Synaptotagmin-like protein 3 (Sytl3) in Mus musculus

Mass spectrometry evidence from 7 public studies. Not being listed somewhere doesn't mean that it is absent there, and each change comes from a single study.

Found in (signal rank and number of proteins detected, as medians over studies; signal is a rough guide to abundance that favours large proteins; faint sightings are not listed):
  mast cells  no. 1100 of 6600 (1 study)
  peritoneal mast cells  no. 1600 of 4700 (1 study)
  blood basophils  no. 1700 of 3700 (1 study)
  natural killer cells  no. 2700 of 4600 (1 study)

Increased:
  CD3/CD28 activation for 48 h vs non-stimulated, empty vector [primary CD4+ T cells from mice transduced with an empty vector]: quantified only in Control 48 h (n=4)

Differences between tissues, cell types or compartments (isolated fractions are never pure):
  nucleus vs whole cell input [mouse neural stem cells]: 1.5-fold lower (n=4)
  sorted mast cells vs total peritoneal exudate cells [Mus musculus]: 9.7-fold higher (n=6)

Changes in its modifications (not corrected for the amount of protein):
  S202 phosphorylation (Q99N48): JAK2 V617F vs wild-type JAK2, both untreated [mouse Ba/F3 pro-B cells expressing JAK2]: 3.8-fold lower (n=4)
  S202 phosphorylation (Q99N48): ruxolitinib and EPO vs EPO alone, wild-type JAK2 [mouse Ba/F3 pro-B cells expressing JAK2]: 1.8-fold lower (n=4)
  S202 phosphorylation (Q99N48): Ybx1 shRNA knockdown vs non-targeting shRNA [mouse Ba/F3 pro-B cells expressing JAK2 V617F]: 1.8-fold lower (n=4)
  S230 phosphorylation (Q99N48): EPO vs untreated, wild-type JAK2 [mouse Ba/F3 pro-B cells expressing JAK2]: 1.9-fold higher (n=4)
  S230 phosphorylation (Q99N48): ruxolitinib and EPO vs EPO alone, wild-type JAK2 [mouse Ba/F3 pro-B cells expressing JAK2]: 1.6-fold lower (n=4)
  S230 phosphorylation (Q99N48): MEK inhibitor vs DMSO [mouse Ba/F3 pro-B cells expressing JAK2 V617F]: 1.6-fold lower (n=4)
  S242 phosphorylation (Q99N48): Ybx1 shRNA knockdown vs non-targeting shRNA [mouse Ba/F3 pro-B cells expressing JAK2 V617F]: 1.8-fold lower (n=4)
  S271 phosphorylation (Q99N48): ruxolitinib and EPO vs EPO alone, wild-type JAK2 [mouse Ba/F3 pro-B cells expressing JAK2]: 1.7-fold lower (n=4)